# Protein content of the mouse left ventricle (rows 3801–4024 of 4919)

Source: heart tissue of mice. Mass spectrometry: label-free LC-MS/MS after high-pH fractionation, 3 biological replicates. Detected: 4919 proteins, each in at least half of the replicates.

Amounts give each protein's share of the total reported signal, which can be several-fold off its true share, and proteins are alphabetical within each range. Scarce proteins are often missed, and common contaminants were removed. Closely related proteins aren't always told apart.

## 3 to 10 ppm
Multidrug resistance-associated protein 1 (Abcc1); Monoacylglycerol lipase ABHD6 (Abhd6); ADP-dependent glucokinase (Adpgk); Adenylosuccinate synthetase isozyme 2 (Adss2); Aftiphilin (Aftph); Delta-1-pyrroline-5-carboxylate synthase (Aldh18a1); UDP-N-acetylglucosamine transferase subunit ALG13 (Alg13); ankyrin repeat and zinc finger domain containing 1 (Ankzf1); amyloid beta (A4) precursor protein-binding, family B, member 1 (Apbb1); ADP-ribosylation factor GTPase activating protein 3 (Arfgap3); Brefeldin A-inhibited guanine nucleotide-exchange protein 1 (Arfgef1); Rho guanine nucleotide exchange factor 10-like protein (Arhgef10l); ADP-ribosylation factor-like protein 6-interacting protein 1 (Arl6ip1); Arf-GAP with SH3 domain, ANK repeat and PH domain-containing protein 1 (Asap1); Autophagy protein 5 (Atg5); Phospholipid-transporting ATPase IA (Atp8a1); Bcl2-associated agonist of cell death (Bad).
breast carcinoma amplified sequence 3 (Bcas3); BRCA2 and CDKN1A-interacting protein (Bccip); Biogenesis of lysosome-related organelles complex 1 subunit 2 (Bloc1s2); Biogenesis of lysosome-related organelles complex 1 subunit 4 (Bloc1s4); Biorientation of chromosomes in cell division protein 1 (Bod1); Bromodomain-containing protein 4 (Brd4); Protein BUD31 homolog (Bud31); Caspase recruitment domain-containing protein 19 (Card19); Peripheral plasma membrane protein CASK (Cask); Caspase-8 (Casp8); Chromobox protein homolog 1 (Cbx1); Cyclin-Y (Ccny); CD44 antigen (Cd44); CD82 antigen (Cd82); Cell division cycle protein 16 homolog (Cdc16); Cardiac-enriched FHL2-interacting protein (CEFIP); Cytochrome c oxidase assembly factor 4 homolog, mitochondrial (COA4).
Cytochrome c oxidase assembly factor 8 (Coa8); Collagen alpha-2(IV) chain (Col4a2); COMM domain-containing protein 10 (Commd10); COMM domain-containing protein 8 (Commd8); Cytochrome c oxidase assembly protein COX11, mitochondrial (Cox11); Catenin alpha-2 (Ctnna2); Spliceosome-associated protein CWC15 homolog (Cwc15); Cytochrome P450 4B1 (Cyp4b1); DDRGK domain-containing protein 1 (Ddrgk1); ATP-dependent DNA/RNA helicase DHX36 (Dhx36); Dynein axonemal assembly factor 10 (Dnaaf10); DnaJ (Hsp40) homolog, subfamily C, member 15 (Dnajc15); DnaJ (Hsp40) homolog, subfamily C, member 4 (Dnajc4); Dynamin-1 (Dnm1); Dynamin-3 (Dnm3); Translation initiation factor eIF2B subunit beta (Eif2b2); Elongator complex protein 1 (Elp1).
Elongator complex protein 3 (Elp3); Coagulation factor IX (F9); F-box only protein 30 (Fbxo30); FH1/FH2 domain-containing protein 1 (Fhod1); Follistatin-related protein 1 (Fstl1); FUN14 domain-containing protein 1 (Fundc1); Fucose mutarotase (Fuom); Vitamin K-dependent gamma-carboxylase (Ggcx); GH3 domain-containing protein (Ghdc); Guanine nucleotide-binding protein G(I)/G(S)/G(O) subunit gamma-10 (Gng10); Golgi reassembly-stacking protein 1 (Gorasp1); Probable glutathione peroxidase 8 (Gpx8); 2-hydroxyacyl-CoA lyase 1 (Hacl1); E3 ubiquitin-protein ligase HECTD3 (Hectd3); Hydroxymethylglutaryl-CoA synthase, cytoplasmic (Hmgcs1); 4-hydroxyphenylpyruvate dioxygenase-like protein (Hpdl); Interleukin-6 receptor subunit beta (Il6st).
Phosphatidylinositol 3,4,5-trisphosphate 5-phosphatase 1 (Inpp5d); Integrator complex subunit 6 (Ints6); Immunity-related GTPase family M protein 2 (Irgm2); integrin beta 2 (Itgb2); Junctional adhesion molecule B (Jam2); Mannosyl-oligosaccharide 1,2-alpha-mannosidase IA (Man1a1); Epididymis-specific alpha-mannosidase (Man2b2); Methyl-CpG-binding domain protein 2 (Mbd2); misshapen-like kinase 1 (zebrafish) (Mink1); Target of rapamycin complex subunit LST8 (Mlst8); Matrix-remodeling-associated protein 7 (Mxra7); N(alpha)-acetyltransferase 30, NatC catalytic subunit (Naa30); Neurobeachin (Nbea); NPC intracellular cholesterol transporter 1 (Npc1); Sterol-4-alpha-carboxylate 3-dehydrogenase, decarboxylating (Nsdhl); nucleoporin 205 (Nup205); Nucleoporin NUP35 (Nup35).
Oxysterol-binding protein 2 (Osbp2); oxysterol binding protein-like 6 (Osbpl6); ProSAAS (Pcsk1n); 3-phosphoinositide-dependent protein kinase 1 (Pdpk1); Peroxisomal targeting signal 1 receptor (Pex5); Plexin-D1 (Plxnd1); GDP-fucose protein O-fucosyltransferase 1 (Pofut1); Protein O-glucosyltransferase 1 (Poglut1); DNA-directed RNA polymerase II subunit RPB4 (Polr2d); DNA-directed RNA polymerases I, II, and III subunit RPABC1 (Polr2e); Nuclear inhibitor of protein phosphatase 1 (Ppp1r8); cAMP-dependent protein kinase type II-beta regulatory subunit (Prkar2b); Vitamin K-dependent protein Z (Proz); Phosphoserine phosphatase (Psph); Ras-related protein Rab-9A (Rab9a); mRNA export factor (Rae1); RNA-binding protein 12 (Rbm12).
Required for meiotic nuclear division protein 1 homolog (Rmnd1); E3 ubiquitin-protein ligase RNF14 (Rnf14); E3 ubiquitin-protein ligase RNF181 (Rnf181); Replication protein A 14 kDa subunit (Rpa3); RNA polymerase-associated protein RTF1 homolog (Rtf1); 45 kDa calcium-binding protein (Sdf4); Selenoprotein M (Selenom); Glia-derived nexin (Serpine2); Sideroflexin-1 (Sfxn1); SH2 domain-containing protein 4A (Sh2d4a); Solute carrier family 25 member 16 (Slc25a16); solute carrier family 25, member 51 (Slc25a51); Anion exchange protein 3 (Slc4a3); Schlafen family member 5 (Slfn5); Nonsense-mediated mRNA decay factor SMG7 (Smg7); sorting nexin 18 (Snx18); Proto-oncogene tyrosine-protein kinase Src (Src).
Translocon-associated protein subunit alpha (Ssr1); Tubulin-specific chaperone cofactor E-like protein (Tbcel); Transcription elongation factor A protein 3 (Tcea3); Mitochondrial import inner membrane translocase subunit Tim17-A (Timm17a); Transmembrane emp24 domain-containing protein 5 (Tmed5); Complex I assembly factor TMEM126B, mitochondrial (Tmem126b); Tubulin beta-3 chain (Tubb3); Ubiquitin-conjugating enzyme E2 H (Ube2h); Uridine-cytidine kinase-like 1 (Uckl1); Vacuolar protein sorting-associated protein 37A (Vps37a); vacuolar protein sorting 51 homolog (S. cerevisiae) (Vps51); WD repeat-containing protein 5 (Wdr5); WAS/WASL interacting protein family, member 3 (Wipf3); 5-3 exoribonuclease 1 (Xrn1); YLP motif containing 1 (Ylpm1); Transcriptional repressor protein YY1 (Yy1); zinc finger CCCH type containing 7B (Zc3h7b).
Zinc finger protein-like 1 (Zfpl1).

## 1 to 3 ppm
angio-associated migratory protein (Aamp); Long-chain-fatty-acid--CoA ligase 4 (Acsl4); a disintegrin and metallopeptidase domain 9 (meltrin gamma) (Adam9); Adiponectin (Adipoq); Polyunsaturated fatty acid 5-lipoxygenase (Alox5); Ankyrin repeat domain-containing protein 13A (Ankrd13a); Ankyrin repeat domain-containing protein 40 (Ankrd40); ankyrin repeat domain 44 (Ankrd44); Anoctamin-10 (Ano10); Rho GTPase-activating protein 10 (Arhgap10); Biogenesis of lysosome-related organelles complex 1 subunit 3 (Bloc1s3); Complement C1r-A subcomponent (C1ra/C1rb); Coiled-coil and C2 domain-containing protein 1B (Cc2d1b); Coiled-coil domain-containing protein 18 (Ccdc18); Coiled-coil domain-containing protein 91 (Ccdc91); CDKN2A interacting protein (Cdkn2aip); Carboxylesterase 1F (Ces1f); chloride channel, nucleotide-sensitive, 1A (Clns1a); Collagen alpha-1(IV) chain (Col4a1); Cathepsin F (Ctsf); ATP-dependent RNA helicase DDX50 (Ddx50); Dmx-like 1 (Dmxl1); docking protein 7 (Dok7); Endoplasmic reticulum-Golgi intermediate compartment protein 1 (Ergic1); family with sequence similarity 98, member C (Fam98c); formin binding protein 1-like (Fnbp1l); GTPase, IMAP family member 8 (Gimap8); Ganglioside GM2 activator (Gm2a).
Glucosamine-6-phosphate deaminase 2 (Gnpda2); Golgi integral membrane protein 4 (Golim4); Golgi phosphoprotein 3 (Golph3); General transcription factor 3C polypeptide 5 (Gtf3c5); heterogeneous nuclear ribonucleoprotein H3 (Hnrnph3); Islet cell autoantigen 1 (Ica1); Interferon-activable protein 204 (Ifi204); IKBKB interacting protein (Ikbip); inositol 1,4,5-trisphosphate 3-kinase B (Itpkb); Immunoglobulin J chain (Jchain); junction-mediating and regulatory protein (Jmy); Kinesin-like protein KIF3B (Kif3b); Galectin-3-binding protein (Lgals3bp); lysophosphatidylglycerol acyltransferase 1 (Lpgat1); Leucine-rich repeat flightless-interacting protein 1 (Lrrfip1); Latent-transforming growth factor beta-binding protein 1 (Ltbp1); Amine oxidase [flavin-containing] A (Maoa); macrophage galactose N-acetyl-galactosamine specific lectin 2 (Mgl2); [F-actin]-monooxygenase MICAL1 (Mical1); MMS19 nucleotide excision repair protein homolog (Mms19); Large ribosomal subunit protein mL52 (Mrpl52); neurobeachin like 1 (Nbeal1); Protein NDRG4 (Ndrg4); Protein NEDD1 (Nedd1); Ribosome quality control complex subunit NEMF (Nemf); Neogenin (Neo1); H/ACA ribonucleoprotein complex subunit 2 (Nhp2); NF-kappa-B inhibitor-interacting Ras-like protein 2 (Nkiras2).
H/ACA ribonucleoprotein complex subunit 3 (Nop10); Nuclear receptor-interacting protein 2 (Nrip2); Nucleoporin p58/p45 (Nup58); phosphofurin acidic cluster sorting protein 2 (Pacs2); protocadherin 7 (Pcdh7); cGMP-specific 3',5'-cyclic phosphodiesterase (Pde5a); PDZ and LIM domain protein 7 (Pdlim7); phospholipase B domain containing 1 (Plbd1); DNA polymerase beta (Polb); Peptidyl-prolyl cis-trans isomerase E (Ppie); Parvalbumin alpha (Pvalb); Pyrin and HIN domain-containing protein 1 (Pyhin1); Ras-related protein Rab-8B (Rab8b); Rab5 GDP/GTP exchange factor (Rabgef1); Retinoid-inducible serine carboxypeptidase (Scpep1); salt inducible kinase 2 (Sik2); Tyrosine-protein phosphatase non-receptor type substrate 1 (Sirpa); E3 ubiquitin-protein ligase SMURF2 (Smurf2); Transcription elongation factor SPT4-A (Supt4h1a); Symplekin (Sympk); Synaptopodin 2-like protein (Synpo2l); transforming, acidic coiled-coil containing protein 1 (Tacc1); Antigen peptide transporter 2 (Tap2); Tax1-binding protein 1 homolog (Tax1bp1); TBC1 domain family member 22A (Tbc1d22a); Dimethyladenosine transferase 2, mitochondrial (Tfb2m); Transmembrane and coiled-coil domain protein 3 (Tmcc3); Trafficking protein particle complex subunit 13 (Trappc13).
Trafficking protein particle complex subunit 3 (Trappc3); tripartite motif-containing 16 (Trim16); Ufm1-specific protease 1 (Ufsp1).